Gsta1, Glutathione S-transferase A1, Mus musculus

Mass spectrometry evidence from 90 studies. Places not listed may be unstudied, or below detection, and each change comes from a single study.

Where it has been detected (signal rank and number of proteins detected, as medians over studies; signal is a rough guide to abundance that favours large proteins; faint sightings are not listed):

- gastric epithelial cells [#61 of 4400 (1 study)]
- stomach [#86 of 7400 (2 studies, 41 to 130)]
- MII oocytes [#120 of 5200 (2 studies, 88 to 150)]
- late 2-cell embryo [#120 of 5200 (2 studies, 92 to 140)]
- late 1-cell embryo [#140 of 5200 (2 studies, 87 to 180)]
- jejunum [#210 of 5400 (3 studies, 200 to 500)]
- intestinal organoids [#220 of 4600 (3 studies, 89 to 1600)]
- reprogrammed hepatocytes [#200 of 3800 (1 study)]
- blastocyst [#260 of 5200 (2 studies, 150 to 370)]
- pancreatic cancer cells [#400 of 7100 (1 study)]
- small intestine [#460 of 5200 (1 study)]
- Pfa1 embryonic fibroblasts [#360 of 1900 (1 study)]
- cornea [#390 of 880 (1 study)]
- small cell lung cancer cells [#1000 of 5700 (1 study)]
- ileum [#1000 of 6100 (1 study)]
- pancreatic cancer organoids [#1000 of 5100 (1 study)]
- cornea (Mus musculus with Homo sapiens) [#410 of 830 (1 study)]
- prostate [#800 of 3100 (2 studies, 450 to 1200)]
- liver [#960 of 3900 (38 studies, middle half 400 to 1500)]
- KPK cells [#980 of 3700 (1 study)]
- AML12 cells [#1100 of 4100 (1 study)]
- proximal colon [#1300 of 5900 (1 study)]
- GT1-7 cells [#1400 of 4200 (1 study)]
- distal colon [#1700 of 6000 (1 study)]
- large intestine [#1900 of 7300 (1 study)]
- alveolar type 2 cells [#1600 of 3700 (1 study)]
- round spermatids [#2000 of 5200 (1 study)]
- colon epithelial cells [#2500 of 5800 (2 studies, 2000 to 3000)]
- spermatogonia [#2900 of 7300 (1 study)]
- small intestine epithelium [#3000 of 4900 (1 study)]
- NIH-3T3 cells [#3900 of 6800 (1 study)]
- ovary [#3700 of 5900 (1 study)]
- γδT17 cells [#4000 of 6100 (1 study)]
- spermatocytes [#4600 of 7000 (1 study)]
- brain [#6100 of 11000 (1 study)]
- subcutaneous adipose tissue [#5700 of 8700 (1 study)]
- embryonic fibroblasts [#5800 of 8800 (1 study)]

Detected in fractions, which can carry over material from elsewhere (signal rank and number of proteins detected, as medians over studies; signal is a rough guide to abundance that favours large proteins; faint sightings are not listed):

- liver, cytoplasm [#130 of 6600 (1 study)]
- cultured cancer cell lines, extracellular vesicles [#110 of 1400 (1 study)]
- primary hepatocytes, culture medium [#290 of 2900 (1 study)]
- liver, extracellular matrix [#350 of 2800 (1 study)]
- reprogrammed hepatocytes, culture medium [#300 of 1700 (1 study)]
- liver, membranes [#330 of 1700 (1 study)]

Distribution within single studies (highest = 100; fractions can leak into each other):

- 4-cell embryo 100, 8-cell embryo 89, morula 86, late 2-cell embryo 80, down to blastocyst 46
- liver 100, kidney 89, brain 22
- stomach 100, liver 49, small intestine 22, kidney 18, down to brain 1

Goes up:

- heart tissue of mice; heterozygous Chchd10 mutant knock-in vs wild type: 5.1-fold (n=4)
- heart tissue of mice; Barth syndrome model vs wild type, both given solvent: quantified only in Barth model (n=3)
- mouse Hepa1-6 hepatoma cells; 6-AN/Cys@ZIF-8 (24 h) vs untreated: 4.9-fold (n=4)
- mini-gut organoids grown from mouse Lgr5+ intestinal stem cells in Matrigel; differentiated enterocyte-like state (Wnt inhibition with IWP-2) vs crypt-like state (Wnt stimulation with CHIR99021): 12-fold (n=3)
- small intestinal organoids from VillinCreER T2 Cdk8 flox/flox Cdk19 knockout mice; 4-OHT-induced Cdk8 deletion (Cdk8/19 knockout) vs ethanol vehicle: 1.9-fold (n=3)
- Slc33a1 knockout KPK mouse lung cancer cells; Slc33a1 knockout with empty vector vs Slc33a1 cDNA add-back: 1.4-fold (n=3)
- livers of 5-week-old HyD-LIR flox/flox mice; hepatocyte-specific HyD-LIR-Venus expression (Alb-Cre) vs HyD-LIR flox/flox control without Cre: 3.7-fold
- liver of male C57BL/6 mice; CCl4 vs olive oil control: 3.2-fold (n=3)
- liver of adult C57BL/6 mice; NRF1 knockout vs control: 2.4-fold (n=12)
- livers of adult female mice after 24 h fasting; hepatocyte Tsc1 knockout vs wild type: 1.9-fold (n=4)
- livers of adult female mice after 24 h fasting; hepatocyte Tsc1 knockout with RagA GTP vs wild type: 6-fold (n=4)
- cytoplasmic fraction of livers from 3-month-old C57BL/6 mice; hepatocyte-specific Atg7 knockout vs control: 4.2-fold
- cytoplasmic fraction of livers from 3-month-old C57BL/6 mice; hepatocyte Atg7 knockout with p62 S351A vs control: 2.4-fold
- liver of mice; partial hepatectomy vs control: 3-fold (n=7)
- liver of mice; high-fat diet vs normal chow diet: 1.5-fold (n=8)
- prostate tissue of mice; hormone pellet (8 weeks) vs untreated: 4.1-fold (n=7)
- sorted male germ cells from mouse testis; round spermatids vs late diplotene spermatocytes: quantified only in Round spermatids (n=3)
- small intestinal crypts of young mice; dietary restriction vs ad libitum feeding: 2.5-fold (n=4)
- murine T cells; hypoxia vs normoxia, wild type: 6.1-fold (n=4)

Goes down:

- single pre-implantation mouse embryos; L-carnitine vs none, both under mTOR inhibitor for 2 days: 3.6-fold (n=5)
- single pre-implantation mouse embryos; FOXO inhibitor vs none, both under mTOR inhibitor for 2 days: 3.7-fold (n=5)
- single pre-implantation mouse embryos; FOXO inhibitor vs none, both under mTOR inhibitor for 5 days: 3.8-fold (n=4)
- single pre-implantation mouse embryos; FOXO inhibitor vs none, both with L-carnitine under mTOR inhibitor for 5 days: 3.5-fold (n=5)
- C2C12 mouse myotubes; T-cadherin siRNA vs control siRNA: 2.2-fold (n=4)
- EpCAM+ colonic epithelial cells sorted from distal colon of C57BL/6 mice; wild-type C. rodentium-attached cells (6 dpi) vs uninfected: 1.3-fold (n=3)
- EpCAM+ colonic epithelial cells sorted from distal colon of C57BL/6 mice; CRM12 C. rodentium-attached cells (6 dpi) vs uninfected: 1.5-fold (n=3)
- EpCAM+ colonic epithelial cells sorted from distal colon of C57BL/6 mice; C. rodentium-attached vs non-attached cells, CRM12 infection at 6 dpi: 1.5-fold (n=3)
- mitochondria isolated from liver of adult C3H/HeJ mice; DEN-induced tumor vs saline-treated liver: 5.1-fold (n=8)
- mitochondria isolated from liver of adult C3H/HeJ mice; DEN-induced tumor vs nontumor tissue of DEN-treated mice: 5.1-fold (n=9)
- liver of male C57BL/6 mice; NPLC0393 vs no NPLC0393, both with CCl4: 1.9-fold (n=3)
- liver of LAP-tTA/tetO-MYC mice; MYC-driven hepatocellular carcinoma (MYC on) vs normal liver (MYC off): 12-fold (n=9)
- cytoplasmic fraction of livers from 3-month-old C57BL/6 mice; p62 S351A knock-in vs p62 wild type, both with hepatocyte Atg7 knockout: 1.8-fold
- cytoplasmic fraction of livers from 3-month-old C57BL/6 mice; p62 T352A knock-in vs p62 wild type, both with hepatocyte Atg7 knockout: 4-fold
- liver of mice; treadmill exercise training vs sedentary, both on a high-fat diet: 2.2-fold (n=8)
- lung of adult C57BL/6J mice; bleomycin (21 days) vs PBS, in wild type: 1.8-fold (n=3)
- skin of mice; skin incision vs sham: 1.9-fold (n=3)
- sorted male germ cells from mouse testis; zygotene vs leptotene spermatocytes: 2.7-fold (n=3)

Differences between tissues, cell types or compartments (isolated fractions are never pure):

- Mus musculus; cTECs vs mTECs: 3.1-fold lower (n=3)
- Mus musculus; kidney vs brain: 3.9-fold higher (n=2)
- Mus musculus; Lgr5-high cells vs Lgr5-low cells: 9.3-fold lower (n=12)
- hepatocytes sorted by CD73 and E-cadherin from mouse liver; lobule layer 8 vs lobule layer 1: 4.3-fold higher (n=5)
- Mus musculus; liver vs brain: 4.4-fold higher (n=2)
- Mus musculus T-cell blasts; exosomes vs parental cell lysate: quantified only in CD4 exosomes (n=3)

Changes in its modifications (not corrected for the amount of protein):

- Y132 phosphotyrosine (P13745): mouse NMuMG mammary epithelial cells stably expressing the indicated construct; Fgfr2 lacking exon 18 vs full-length Fgfr2: quantified only in Fgfr2-FL (n=3)